**Gallus gallus CLN5 (Uncharacterized protein) [F1NZF1]**

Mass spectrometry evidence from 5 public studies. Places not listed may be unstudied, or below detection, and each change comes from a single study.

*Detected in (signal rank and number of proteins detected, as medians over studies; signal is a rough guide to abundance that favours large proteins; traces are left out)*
bursa of Fabricius (Gallus gallus with Reticuloendotheliosis virus)  no. 3100 of 5600 (1 study)
liver  no. 3100 of 5300 (1 study)
brain  no. 4300 of 6300 (1 study)

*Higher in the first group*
chondrogenic micromass cultures from chicken embryonic limb bud chondroprogenitor cells | day 15 vs day 1 of chondrogenic culture | 7.1× (n=3)
chondrogenic micromass cultures from chicken embryonic limb bud chondroprogenitor cells | day 6 vs day 1 of chondrogenic culture | 3.2× (n=3)

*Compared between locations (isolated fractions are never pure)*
Gallus gallus embryo cells | migrasomes (collagen) vs cell body | 2.5× higher (n=3)
Gallus gallus embryo cells | migrasomes (trypsin) vs cell body | 2.5× higher (n=2)